== Arabidopsis thaliana AT3g25150/MJL12_9 (At3g25150) ==

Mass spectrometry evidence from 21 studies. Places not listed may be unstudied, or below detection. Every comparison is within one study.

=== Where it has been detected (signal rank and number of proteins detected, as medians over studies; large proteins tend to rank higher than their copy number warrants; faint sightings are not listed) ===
- mature pollen — #900 of 3700 (1 study)
- embryo — #1200 of 1900 (1 study)
- leaf — #2100 of 4300 (1 study)
- seedling — #2600 of 5800 (5 studies, 2100 to 3200)
- root — #3000 of 5700 (2 studies, 1900 to 4000)
- whole plant — #2800 of 4600 (4 studies, 2200 to 4600)
- shoot — #3100 of 5000 (2 studies, 2100 to 4000)

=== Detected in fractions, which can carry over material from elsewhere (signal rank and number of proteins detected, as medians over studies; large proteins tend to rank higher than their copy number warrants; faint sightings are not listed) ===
- cell suspension culture, soluble fraction — #900 of 6000 (1 study)

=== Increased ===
- pNHP1 line vs wild type, in leaves of 28-day-old Arabidopsis thaliana plants: 1.5× (n=3)

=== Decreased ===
- carbon starvation vs control with carbon, in Arabidopsis thaliana Col-0 plants: 9.1× (n=4)
- carbon starvation vs control with carbon, in atg5 knockout, in Arabidopsis thaliana plants: 19× (n=4)
- carbon starvation vs control with carbon, in atg7 knockout, in Arabidopsis thaliana plants: 14× (n=4)
- carbon starvation vs control with carbon, in atg8 nine-gene mutant, in Arabidopsis thaliana plants: 23× (n=4)

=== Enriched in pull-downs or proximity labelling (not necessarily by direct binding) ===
- AtGRP7 RNA-bait pull-down vs empty beads, in pull-downs with beads from nucleoplasmic protein extract of Arabidopsis thaliana: 5.6× (n=4)
- 3HA-FBW2 pull-down in ago1-27 mutant vs Col-0 control, in anti-HA immunoprecipitates from Arabidopsis thaliana seedlings: quantified only in FBW2 in ago1-27 (n=4)
- RPL18 pull-down vs Col-0 control, in immunoprecipitates from mitochondria-enriched fractions of Arabidopsis thaliana seedlings: quantified only in RPL18 IP (n=2)
- GFP-AGO1 pull-down vs Col-0 (no GFP) control pull-down, both after 1 h at 37°C, in anti-GFP pull-downs from Arabidopsis thaliana seedlings: quantified only in GFP-AGO1 bait (n=4)

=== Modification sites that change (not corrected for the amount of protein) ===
- S210 phosphorylation (AT3G25150): phosphate vs phosphate-starved, in Arabidopsis thaliana suspension cell cultures: 12× higher (n=4)
- S288 and/or S291 phosphorylation (AT3G25150): phosphate vs phosphate-starved, in Arabidopsis thaliana suspension cell cultures: quantified only in phosphate (n=4)
- T202 phosphorylation (AT3G25150): phosphate vs phosphate-starved, in Arabidopsis thaliana suspension cell cultures: 8.9× higher (n=4)